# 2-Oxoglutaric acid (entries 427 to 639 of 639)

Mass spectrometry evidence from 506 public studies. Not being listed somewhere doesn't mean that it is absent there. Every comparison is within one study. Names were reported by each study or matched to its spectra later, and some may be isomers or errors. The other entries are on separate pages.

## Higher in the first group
* human 786-O clear cell renal carcinoma cells cultured in Plasmax with 2.5% FBS vs human HK2 renal proximal tubule epithelial cells cultured in Plasmax with 2.5% FBS | 786-O ccRCC cells vs HK2 renal epithelial cells | 2.9-fold (n=12)
* human 8988T pancreatic cancer cells | 1 mM alpha-ketoglutarate vs vehicle (methyl acetate) | 31-fold (n=3)
* human 8988T pancreatic cancer cells | 1 mM dimethyl-alpha-ketoglutarate vs vehicle (methyl acetate) | 19-fold (n=3)
* human A375 melanoma cells | ranolazine vs no ranolazine in vemurafenib-resistant cells | 7-fold (n=4)
* blood plasma of fasting northern elephant seals | 120 min vs 0 min of insulin infusion, late fasting | 2.4-fold (n=5)
* plasma of male Yorkshire swine | DCBI injury and hemorrhagic shock vs sham, 0 min after end of shock | 2-fold (n=5)
* plasma of male Yorkshire swine | Zone 1 REBOA vs DCBI without REBOA, 240 min after end of shock | 1.8-fold (n=5)
* serum of adult mice | chronic 1% CCl4 vs olive oil control | 2.2-fold (n=6)
* serum of adult mice | chronic 5% CCl4 vs olive oil control | 2.5-fold (n=6)
* serum of adult mice | chronic 10% CCl4 vs olive oil control | 3.6-fold (n=6)
* serum of adult mice | acute 1% CCl4 (single dose) vs olive oil control | 1.8-fold (n=6)
* bone marrow-derived macrophages from mice | killed Citrobacter rodentium (4 h) vs untreated | 4.1-fold (n=4)
* bone marrow-derived macrophages from Ripk3 knockout mice, differentiated in culture with M-CSF | LPS (100 ng/mL, 24 h) vs PBS, in Ripk3 knockout macrophages | 2.3-fold (n=3)
* CD19-BBz CAR-T CD8 cells expanded in culture with IL-2 from mice | MCJ knockout vs wild type | 1.9-fold (n=4)
* cecal content of cefoperazone-treated adult C57BL/6 mice | 24 h after C. difficile challenge vs before challenge | 9-fold (n=7)
* cecal contents of adult male Swiss Webster mice | conventional microbiota vs germ-free | 5.5-fold (n=3)
* cecum content of 12-week-old mice | simplified microbiota colonization vs germ-free | 8.3-fold (n=8)
* cecum content of 12-week-old mice | SPF microbiota colonization vs germ-free | 5.9-fold (n=7)
* caecal contents of adult male conventional C57BL/6J mice | restraint stress (collected 45 min later) vs naive | 2.3-fold (n=7)
* caecal contents of adult male colonized germ-free C57BL/6J mice | restraint stress (collected 45 min later) vs naive | 2.6-fold (n=7)
* cecal contents of male 129S1 mice fed a high-fat diet vs cecal contents of male C57BL/6J mice fed a high-fat diet | 129S1 vs C57BL/6J | 5.5-fold (n=6)
* cecal contents of male 129S6 mice fed a high-fat diet vs cecal contents of male C57BL/6J mice fed a high-fat diet | 129S6 vs C57BL/6J | 8-fold (n=6)
* human colorectal cancer cell lines Colo205 and LIM1215 (pooled) | IACS-010759 (100 nM, 24 h) vs DMSO control | 2.9-fold (n=6)
* Synechocystis sp. PCC 6803 GT strain cells | delta-aqpZ vs wild type, both 2 days in 5 mM glucose | 2.5-fold (n=7)
* Salmonella enterica serovar Typhimurium cells grown in M9 minimal medium | ridA Rid2 Rid7 triple knockout vs wild type | 2.7-fold (n=6)
* cells of Staphylococcus aureus hVISA strain MM66 | VISA mutant 3 vs parent strain MM66 | 2.7-fold (n=3)
* bloodstream-form Trypanosoma brucei brucei RBP42Ty1 conditional knockdown cells | RBP42 knockdown (2 days) vs wild type | 2.4-fold (n=4)
* Saccharomyces cerevisiae cells grown in YPAD medium | concanamycin A vs DMSO, wild-type | 3.8-fold (n=4)
* Microchloropsis gaditana NIES 2587 cells grown in F/2 medium | high CO2 (3%) vs very-low CO2 (0.03%), 24 h | 5.4-fold (n=3)
* Streptococcus gordonii DL1 cells grown in chemically defined medium with 0.2% glucose | 5% D-tagatose vs no D-tagatose, both with 0.2% glucose | 6.2-fold (n=4)
* Bacillus subtilis mneP mneS mutant cells grown in LB | 0.15 mM MnCl2 vs untreated | 2.4-fold (n=3)
* Bacillus subtilis yqgC sodA double mutant cells grown in LB | 0.15 mM MnCl2 vs untreated | 1.6-fold (n=3)
* Bacillus subtilis CU1065 cells grown in LB | 0.15 mM MnCl2 for 60 min vs untreated, yqgC sodA deletion | 1.7-fold (n=3)
* Tumor Interstitial Fluid Medium (TIFM) for culturing mouse pancreatic ductal adenocarcinoma cells | spent medium after 24 h with cells vs unspent medium, in TIFM | 1.5-fold (n=6)
* complete vascular smooth muscle cell growth medium vs complete vascular smooth muscle cell growth medium, not exposed to cells | medium conditioned 24 h by pulmonary artery smooth muscle cells vs fresh growth medium | 1.7-fold (n=3)
* mitochondrial fraction of patient-derived H3K27M diffuse intrinsic pontine glioma cells | alpha-ketoglutarate added vs none, both in glutamine-free medium | 2.7-fold (n=5)
* nuclear fraction of patient-derived H3K27M diffuse intrinsic pontine glioma cells | alpha-ketoglutarate added vs none, both in glutamine-free medium | 2.9-fold (n=6)
* culture supernatant of human A+ erythrocyte cultures | Babesia divergens infection vs uninfected | 6-fold (n=5)
* feces of adult male Swiss Webster mice | conventional microbiota vs germ-free | 12-fold (n=3)
* feces of adult male Swiss Webster mice | Clostridium sporogenes mono-colonization vs germ-free | 5.6-fold (n=4)
* feces of adult male Swiss Webster mice | Anaerostipes sp. mono-colonization vs germ-free | 7.7-fold (n=8)
* feces of adult male Swiss Webster mice | Citrobacter portucalensis mono-colonization vs germ-free | 3.7-fold (n=8)
* stool of people with primary Clostridioides difficile infection | week 2 vs week 1 after diagnosis | 2-fold (n=46)
* heart of adult male C57BL/6J mice | continuous isoflurane anesthesia vs cervical dislocation | 2.3-fold (n=8)
* heart of adult male C57BL/6J mice | pentobarbital anesthesia vs cervical dislocation | 1.9-fold (n=8)
* human HEK293T cells with reconstituted ChREBP-MLX | GPD1 overexpression vs GFP | 2.3-fold (n=3)
* mouse HY15549 iSNAT2 KPC pancreatic cancer cells (endogenous Slc38a2 deleted, dox-inducible human SLC38A2) | SNAT2 knockout (no doxycycline) vs SNAT2 re-expressed (doxycycline) | 3.8-fold (n=5)
* magnetically purified Plasmodium falciparum 3D7 trophozoite-infected human red blood cells vs uninfected human red blood cells | P. falciparum-infected vs uninfected red blood cells, both untreated | 28-fold (n=3, technical repeats)
* intestine of adult zebrafish | antimicrobials vs untreated control | 1.9-fold (n=8)
* J774A.1 mouse macrophage cells | 6Pgd knockdown vs empty vector control | 1.5-fold (n=5)
* kidney cortex of male Sprague Dawley rats | severe hyperglycemia (streptozotocin diabetes, standard insulin) vs non-diabetic control | 5.4-fold (n=12)
* L1 larvae of Caenorhabditis elegans | starvation (4 h) vs feeding (4 h), both empty vector RNAi | 2.5-fold (n=3)
* third leaf of red leaf lettuce (cv. Banchu Red Fire) seedlings grown hydroponically | green LED (510 nm) vs white fluorescent light, 1 day at 300 µmol/(m2 s) | 2.2-fold (n=5)
* third leaf of red leaf lettuce (cv. Banchu Red Fire) seedlings grown hydroponically | green LED (524 nm) vs white fluorescent light, 1 day at 300 µmol/(m2 s) | 1.7-fold (n=5)
* third leaf of red leaf lettuce (cv. Banchu Red Fire) seedlings grown hydroponically | red LED (680 nm) vs white fluorescent light, 1 day at 300 µmol/(m2 s) | 2.6-fold (n=5)
* rosette leaves of 3-week-old Arabidopsis thaliana Col-0 (DR5 line) plants | drought for 14 days vs well-watered, wild type | 2-fold (n=5)
* leaves of in vitro cultured hybrid aspen T89 shoots | 2.0% PEG6000 vs no PEG6000 in wild type | 1.7-fold (n=5)
* leaves of in vitro cultured hybrid aspen T89 shoots | 2.0% PEG6000 vs no PEG6000 in AtGolS2 line 14 | 1.5-fold (n=5)
* liver of adult male C57BL/6J mice | pentobarbital anesthesia vs cervical dislocation | 2.4-fold (n=8)
* liver of male wild-type C57BL/6N mice | TCDD (30 µg/kg) vs vehicle in wild-type mice | 1.6-fold (n=5)
* liver macrophages from adult female mice | beta-thalassemia (Hbbth3/+) vs wild type | 20-fold (n=11)
* human MDA-MB-231 triple-negative breast cancer cells | BRL-50481 (50 µM, 72 h) vs DMSO | 1.7-fold (n=3)
* mouse erythroleukemia (MEL) cells | SHIN1 (1.25 uM) vs vehicle, both in 2000 nM folic acid | 1.6-fold (n=3)
* human OVCAR-5 cells | carboplatin-resistant vs parental | 2.8-fold (n=3)
* tumor tissue from people with fibrolamellar carcinoma vs liver tissue from people | primary fibrolamellar carcinoma vs adjacent non-malignant liver | 3.4-fold (n=6)
* primary human pulmonary artery smooth muscle cells | branched chain alpha-ketoacids (8 h) vs control | 2.1-fold (n=6)
* primary human pulmonary artery smooth muscle cells grown in culture | idiopathic pulmonary arterial hypertension vs control | 1.5-fold (n=5)
* seeds of cowpea (Vigna unguiculata) | soaked 5 h vs control (unsoaked) seeds | 9.3-fold (n=3)
* seeds of Lens culinaris cv. Anicia | early imbibition at 25°C (12 h) vs dry seeds | 3.5-fold (n=3)
* seeds of Lens culinaris cv. Anicia | early imbibition at 30°C (8 h) vs dry seeds | 3.3-fold (n=3)
* human SEM leukemia cells | BCS with CuCl2 rescue vs BCS alone | 2.9-fold (n=3)
* human SEM leukemia cells overexpressing AOX vs human SEM leukemia cells expressing RFP | AOX overexpression vs RFP, both treated with 50 uM BCS | 1.8-fold (n=3)
* human SEM leukemia cells | pyruvate and uridine supplementation vs none, both with 50 uM BCS | 4.9-fold (n=3)
* human SEM leukemia cells | pyruvate and uridine vs vehicle | 3.1-fold (n=3)
* human SEM leukemia cells | 100 µM TTM (6 h) vs DMSO (2 h) | 1.5-fold (n=3)
* shoots of Arabidopsis thaliana accession Col-0 | nitrogen deficiency vs nitrogen sufficient, both well watered | 2.6-fold (n=6)
* shoots of Arabidopsis thaliana accession Bur-0 | nitrogen deficiency vs nitrogen sufficient, both well watered | 2.5-fold (n=7)
* extramitochondrial buffer of isolated skeletal muscle mitochondria from C57BL/6J mice | 20 min vs 0 min incubation, ethanol only | 5-fold (n=7)
* gastrocnemius skeletal muscle of adult male C57BL/6J mice | carbon dioxide euthanasia vs cervical dislocation | 2.3-fold (n=8)
* gastrocnemius skeletal muscle of adult male C57BL/6J mice | isoflurane overdose vs cervical dislocation | 2.2-fold (n=8)
* CD3/CD28-activated OT-1 T cells from mouse splenocytes | E8I-Cre ATF4 transgene expression vs no-Cre control | 3.3-fold (n=4)
* human U2OS osteosarcoma cells | etoposide (3 h, no release) vs untreated | 1.7-fold (n=3)
* human U2OS PRDX1 knockout cells vs human U2OS osteosarcoma cells | PRDX1 knockout vs wild type, both untreated | 1.6-fold (n=3)
* urine of adult male Swiss Webster mice | six-member bacterial community vs germ-free | 1.9-fold (n=3)
* urine of adult male Swiss Webster mice | conventional microbiota vs germ-free | 19-fold (n=3)
* whole stage 41 Xenopus tropicalis tadpoles | human IMPDH2 S160del overexpression vs uninjected | 2.5-fold (n=5)
* whole stage 41 Xenopus tropicalis tadpoles | human IMPDH2 S160del vs wild-type human IMPDH2 overexpression | 2.9-fold (n=5)

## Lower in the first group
* mouse 3T3-L1 cells | Idh3b siRNA vs control siRNA, day 7 of differentiation | 1.5-fold (n=3)
* human A375 melanoma cells | vemurafenib-resistant vs parental | 5.1-fold (n=4)
* unpaired adult female Schistosoma mansoni worms cultured in vitro | ascorbate vs no ascorbate (24 h) | 2.1-fold (n=5)
* primary astrocytes cultured from cortex and hippocampus of postnatal wild-type mice | IL-1α plus S3QEL1.2 vs IL-1α alone | 2.2-fold (n=4)
* human BIN-67 ovarian cancer cells | glucose deprivation (24 h) vs untreated | 4.1-fold (n=4)
* human BIN-67 ovarian cancer cells | glutamine deprivation (24 h) vs untreated | 48-fold (n=4)
* plasma of female NZO/HILtJ mice | Plasmodium chabaudi infection vs uninfected | 2.5-fold (n=10)
* blood plasma of female C57BL/6NCrl mice | 24-month-old vs 3-month-old | 2-fold (n=7)
* plasma of 11-week-old male C57BL/6J mice | 7 days hindlimb immobilization vs control | 2.5-fold (n=4)
* serum of adult male C57BL/6J mice | continuous isoflurane anesthesia vs cervical dislocation | 2.2-fold (n=7)
* serum of adult male C57BL/6J mice | ketamine anesthesia vs cervical dislocation | 3-fold (n=7)
* serum of mice | 8% hypoxia for 2 days vs normoxia | 2.6-fold (n=8)
* serum of adult male C57BL/6 mice | chronic Toxoplasma gondii infection (7 weeks) vs uninfected | 3-fold (n=8)
* serum of adult mice | TgLC vs TgL mice after tamoxifen, both fed | 3.5-fold (n=4)
* serum of adult mice | fasted vs fed in TgL mice after tamoxifen | 1.8-fold (n=4)
* serum of adult mice after cecal ligation and puncture vs serum of adult mice after sham surgery | cecal ligation and puncture vs sham surgery, both gavaged with 12C-serine | 3-fold (n=4)
* serum of adult mice after cecal ligation and puncture vs serum of adult mice after sham surgery | cecal ligation and puncture vs sham surgery, both gavaged with 13C-serine | 2.4-fold (n=4)
* serum of female C57BL/6J mice bearing subcutaneous tumors | low-fiber purified diet vs chow, both with anti-PD-1 | 1.6-fold (n=8)
* bone marrow-derived macrophages from mice | LPS + IFN-gamma (18 h) vs untreated, in Hif1a knockout cells | 1.8-fold (n=4)
* bone marrow-derived macrophages from mice, cultured with L929-conditioned medium | LPS priming and ATP stimulation vs untreated | 1.8-fold (n=4)
* Mycobacterium tuberculosis-infected bone marrow-derived macrophages from C57BL/6 mice | galactose vs glucose as the sole sugar (10 mM) | 1.7-fold (n=3)
* human iPSC-derived brain organoids | PTEN, TP53, CDKN2A and CDKN2B knockout vs wild type, both 1 month old | 5.5-fold (n=5)
* human iPSC-derived brain organoids | PTEN and TP53 knockout vs wild type, both 4 months old | 4.2-fold (n=5)
* human iPSC-derived brain organoids | PTEN, TP53, CDKN2A and CDKN2B knockout vs wild type, both 4 months old | 5.1-fold (n=5)
* human iPSC-derived brain organoids | PTEN, TP53 and NF1 knockout vs wild type, all 4 months old | 6.3-fold (n=5)
* human BT-474 breast cancer cells | 0.05 µM rotenone vs untreated (24 h) | 5.4-fold (n=3)
* human BT-474 breast cancer cells | 0.1 µM rotenone vs untreated (24 h) | 9-fold (n=3)
* human BT-474 breast cancer cells | 1 µM rotenone vs untreated (24 h) | 14-fold (n=3)
* human BT-474 breast cancer cells | 2 µM rotenone vs untreated (24 h) | 14-fold (n=3); this study has 9 more such comparisons
* human BT-474 breast cancer cells | 5 µM Fasnall vs vehicle | 6.5-fold (n=3)
* human BT-474 breast cancer cells | 10 µM Fasnall vs vehicle | 11-fold (n=3)
* human BT-474 breast cancer cells | 20 µM Fasnall vs vehicle | 12-fold (n=3)
* human BT-474 breast cancer cells | 40 µM Fasnall vs vehicle | 13-fold (n=3); this study has 4 more such comparisons
* human BT-474 breast cancer cells (intracellular metabolites) | 5 uM Fasnall vs untreated | 2.2-fold (n=3)
* human BT-474 breast cancer cells (intracellular metabolites) | 40 uM Fasnall vs untreated | 3.1-fold (n=3)
* activated splenic naive CD8+ T cells from male C57BL/6J mice, cultured with anti-CD3, anti-CD28 and IL-2 for 24 h | G6pd knockout vs G6pd control | 2.4-fold (n=3)
* activated splenic CD8+ T cells from mice, cultured 24 h with anti-CD3, anti-CD28 and IL-2 | Pgd knockout vs Pgd flox/flox control | 2.4-fold (n=3)
* cecal contents of 129S1/SvImJ mice | metronidazole vs placebo, both on high-fat diet | quantified only in 129J HFD placebo (n=4)
* cecal contents of 129S1/SvImJ mice | vancomycin vs placebo, both on high-fat diet | quantified only in 129J HFD placebo (n=4)
* luminal contents of the cecum of C57BL/6 mice | amoxicillin vs vehicle | 4.7-fold (n=6)
* cortex of mice | decapitation and cryopreservation vs focused microwave fixation | 23-fold (n=3)
* trophozoite-stage Plasmodium falciparum 3D7 parasites in cultured human red blood cells | MMV000073 vs DMSO | 1.5-fold (n=4)
* trophozoite-stage Plasmodium falciparum 3D7 parasites in cultured human red blood cells | MMV397264 vs DMSO | 1.6-fold (n=4)
* trophozoite-stage Plasmodium falciparum 3D7 parasites in cultured human red blood cells | OSM-S-313 vs DMSO | 1.6-fold (n=4)
* cultured bloodstream-form Trypanosoma brucei brucei strain 427 cells | MIPS15 (1 µM, 5 h) vs DMSO | 1.7-fold (n=4)
* Saccharomyces cerevisiae cells grown in SD medium with leucine | concanamycin A vs DMSO, vps27 knockout | 2.8-fold (n=4)
* Saccharomyces cerevisiae BY4743 cells | raffinose shift (about 8 h) vs glucose, wild type with empty vector | 5.4-fold (n=3)
* Cryptococcus neoformans H99 cells grown in liquid culture | 20 mM phosphate vs low phosphate, both iron-replete, 6 h | 39-fold (n=4)
* Salmonella enterica cells grown in MOPS-glucose minimal medium | 400 µM H2O2 (30 min) vs untreated | 4.6-fold (n=5)
* human DIPG XVII H3K27M glioma cells | glutamine-free medium vs regular medium with glutamine | 4.6-fold (n=3)
* culture medium of human DIPG XVII H3K27M glioma cells | glutamine-free medium vs regular medium with glutamine | 2.9-fold (n=3)
* dorsal vagal complex of mice | decapitation and cryopreservation vs focused microwave fixation | 14-fold (n=3)
* whole zebrafish embryos at 48 h post-fertilization | 5 nM rotenone vs vehicle (DMSO) | 2.2-fold (n=3)
* feces of germ-free C57BL/6 mice | Escherichia coli colonization vs germ-free | 3.2-fold (n=3)
* feces of healthy adult domestic shorthair cats | clindamycin with placebo (days 26-28) vs baseline | 2.8-fold (n=8)
* feces of weaned piglets | day 6 vs day -1 in sham-dosed controls | 8.7-fold (n=4)
* feces of mice | iron dextran infusion vs saline infusion | 4-fold (n=27)
* human feces | colorectal adenoma vs healthy controls | 2.8-fold (n=30)
* mouse Fh1-/- kidney-derived cell clones CL1 and CL19 vs mouse Fh1fl/fl kidney-derived cells | Fh1 knockout vs Fh1fl/fl, both with non-targeting siRNA | 4.1-fold (n=5)
* fruit of apricot cultivar Chuanzhihong stored at 25 °C | 8 days vs 0 days of storage, water control | 1.9-fold (n=3)
* gastrocnemius muscle of aged (78-week-old) male mice | KPC tumor-bearing vs saline control, aged mice | 5.6-fold (n=5)
* heads of adult Drosophila melanogaster flies | high-fat diet (cornmeal + 15% coconut oil) vs non-fat cornmeal diet | 6.1-fold (n=24)
* heart tissue of mice from the R92W-TnT hypertrophic cardiomyopathy model line | R92W-TnT hypertrophic cardiomyopathy mutant vs control | 4.1-fold (n=8)
* heart of female C57BL/6NCrl mice | 24-month-old vs 3-month-old | 3.5-fold (n=7)
* human HEK293T cells | SDHB knockout vs wild type | 3-fold (n=6)
* human HEK293T cells | UQCRC1 knockout vs wild type | 1.7-fold (n=6)
* hippocampus of mice | decapitation and cryopreservation vs focused microwave fixation | 12-fold (n=3)
* culture medium of HL-1 atrial cardiomyocyte cells transduced with MuRF1 shRNA adenovirus | 6 h stretch vs no stretch, MuRF1 shRNA | 2.6-fold (n=6)
* human HOG oligodendroglioma cells expressing empty vector | BAY 2402234 vs DMSO, in empty-vector cells | 2.8-fold (n=8)
* human HOG oligodendroglioma cells expressing IDH1 R132H vs human HOG oligodendroglioma cells expressing empty vector | IDH1 R132H vs empty vector, both with DMSO | 1.8-fold (n=8)
* human HT1080 cells | ML162 (10 µM, 2 h) vs DMSO | 1.7-fold (n=3)
* purified 3D7 Plasmodium falciparum-infected human red blood cells | halofuginone (10x IC50, 2.5 h) vs no drug | 1.9-fold (n=3)
* purified 3D7 Plasmodium falciparum-infected human red blood cells | MMV1081413 (10x IC50, 2.5 h) vs no drug | 1.7-fold (n=3)
* human K562 cells | 0 nM vs 2000 nM folic acid for 48 h | 1.5-fold (n=3)
* kidneys of newborn (P0) mice | nephron progenitor Tsc1 knockout vs wild type, both vehicle | 1.6-fold (n=7)
* kidney of adult mice | cecal ligation and puncture sepsis (24 h) vs sham, both given 12C-serine | 2.4-fold (n=4)
* human adjacent normal kidney tissue from patients with clear cell renal cell carcinoma | warm ischaemia (10-60 min) after resection vs intraoperative in vivo sampling | 3.7-fold (n=5)
* Fh1 floxed mouse kidney epithelial cells expressing Cas9 | Fh1 knockout vs Fh1 floxed, both with Cas9 only | 1.9-fold (n=3)
* Fh1 floxed mouse kidney epithelial cells expressing Cas9 | Fh1 knockout vs Fh1 floxed, both with Cas9 only | 2.1-fold (n=3)
* L1 larvae of Caenorhabditis elegans overexpressing RSP-6 | raga-1 RNAi vs empty vector RNAi, in RSP-6 overexpressing animals | 1.6-fold (n=3)
* whole third instar Duponchelia fovealis caterpillars | surviving consortium-inoculated vs control caterpillars | quantified only in control (n=3)
* whole 5 dpf zebrafish larvae (pools of 10) | CID661578 (10 µM, 24 h) vs DMSO | 1.5-fold (n=6)
* rosette leaves of 3-week-old Arabidopsis thaliana Col-0 (DR5 line) plants | drought for 12 days vs well-watered, wild type | 2.6-fold (n=5)
* leaves of field-grown Panicum maximum plants | elevated CO2 (600 ppm) vs ambient CO2, 30 days | 4.3-fold (n=4)
* human MCF7 breast cancer cells with PIK3CA | PIK3CA E545K mutant vs wild type | 7.2-fold (n=5)
* human MDA-MB-468 breast cancer cells | homocysteine medium (12 h) vs methionine medium | 1.8-fold (n=4)
* human MDS-L myelodysplastic syndrome cells | 100 nM OT82 vs untreated | 1.9-fold (n=4)
* mother bulbs of field-grown Corydalis yanhusuo | maturity period vs expansion period | 3.4-fold (n=3)
* human NALM6 leukemia cells | BCS vs vehicle | 2-fold (n=3)
* donated human platelet concentrates in plasma | 4 °C with agitation vs 22 °C with agitation, day 2 of storage | 1.5-fold (n=8)
* donated human platelet concentrates in plasma | 4 °C with agitation vs 22 °C with agitation, day 7 of storage | 2.3-fold (n=8)
* donated human platelet concentrates in plasma | 4 °C with agitation vs 22 °C with agitation, day 14 of storage | 1.6-fold (n=8)
* donated human platelet concentrates in plasma | 4 °C without agitation vs 22 °C with agitation, day 7 of storage | 2.4-fold (n=8)
* donated human platelet concentrates in plasma | 4 °C without agitation vs 22 °C with agitation, day 14 of storage | 1.7-fold (n=8)
* leukodepleted packed red blood cells from healthy adult donors in ACD-A/AS-3 additive solution, cold-stored | 42 days of cold storage vs 1 day | 2.2-fold (n=6)
* seeds of cowpea (Vigna unguiculata) | germinated 24 h (30 °C, 6 h light, 110% water) vs soaked 5 h | 13-fold (n=3)
* seeds of cowpea (Vigna unguiculata) | 35 °C vs 25 °C germination, both dark and 80% water | 2.7-fold (n=3)
* seeds of cowpea (Vigna unguiculata) | 35 °C vs 25 °C germination, both 12 h light and 140% water | 2.7-fold (n=3)
* whole seedlings of Arabidopsis thaliana Col-0 grown in liquid culture | Ky-2 plus NaCl vs NaCl alone, 10 h | 2.4-fold (n=6)
* whole seedlings of Arabidopsis thaliana Col-0 grown in liquid culture | Ky-2 vs untreated, no NaCl | 4.5-fold (n=3)
* human SEM leukemia cells | BCS vs vehicle | 2.4-fold (n=3)
* human SEM leukemia cells expressing RFP | 50 uM BCS for 14 days vs vehicle, in RFP-expressing cells | 2.2-fold (n=3)
* human SGBS cells during adipogenic differentiation | day 3 vs day 0 of adipogenic differentiation | 5-fold (n=6)
* human SGBS cells during adipogenic differentiation | day 6 vs day 0 of adipogenic differentiation | 2.3-fold (n=6)
* human SGBS cells during adipogenic differentiation | day 9 vs day 0 of adipogenic differentiation | 6.9-fold (n=6)
* human SGBS cells during adipogenic differentiation | day 12 vs day 0 of adipogenic differentiation | 6.9-fold (n=6)
* shoots of 2-week-old Arabidopsis thaliana Col plants grown under high CO2 | 24 h vs 2 min after shift from high CO2 to ambient air, cytGLYK line | 3-fold (n=3)
* shoots of Arabidopsis thaliana accession Col-0 | mild drought vs well watered, both nitrogen sufficient | 1.8-fold (n=7)
* shoots of Arabidopsis thaliana accession Bur-0 | mild drought vs well watered, both nitrogen sufficient | 2.1-fold (n=7)
* extramitochondrial buffer of isolated skeletal muscle mitochondria from C57BL/6J mice | rotenone and malonate added to 9 uM palmitate vs 9 uM palmitate alone, both at 20 min | 13-fold (n=5)
* gastrocnemius muscle of mice | muscle insulin receptor and IGF-1 receptor double knockout vs floxed control, both given saline | 1.6-fold (n=6)
* small cell lung cancer cells derived from Rb1/Trp53 floxed (RP) mouse tumours | ASCL1-high neuroendocrine floaters vs ASCL1-low non-neuroendocrine stickers | 1.9-fold (n=10)
* son bulbs of field-grown Corydalis yanhusuo | maturity period vs expansion period | 2.6-fold (n=3)
* spinal cord of adult female C57BL/6J mice | high fat diet vs low fat diet | 1.9-fold (n=4)
* spinal cord of adult female C57BL/6J mice | high fat high sucrose diet vs low fat diet | 2.4-fold (n=4)
* spinal cord of adult female C57BL/6J mice | ketogenic diet vs low fat diet | 2.2-fold (n=4)
* spleen of aged C57BL/6 mice | Berkeley sickle cell disease model vs wild type | 1.7-fold (n=8)
* spleen of aged C57BL/6 mice | HbbTh3/+ beta-thalassemia model vs wild type | 1.6-fold (n=9)
* whole stage 41-43 Xenopus tropicalis tadpoles | g6pdi vs DMSO | 1.5-fold (n=3)
* human U2OS osteosarcoma cells with AP20187-dimerizable PERK | AP20187 8 h vs vehicle, wild-type ATF4 | 1.6-fold (n=3)
* human U2OS osteosarcoma cells with AP20187-dimerizable PERK | AP20187 24 h vs vehicle, wild-type ATF4 | 2-fold (n=3)
* overnight urine of adult Sprague-Dawley rats | high-salt diet (4.0% NaCl) for 14 days vs low-salt diet (0.4% NaCl) | 3.5-fold (n=5)

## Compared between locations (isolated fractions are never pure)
* Homo sapiens | ccRCC tumour vs adjacent normal kidney, both sampled intraoperatively in vivo | 2.6-fold higher (n=5)
* intestinal contents of healthy adult dogs | ileum vs duodenum | 8-fold higher (n=6)
* Mus musculus | liver vs heart | 1.6-fold lower (n=8)
* Mus musculus | tumor interstitial fluid vs plasma | 2.3-fold lower (n=14)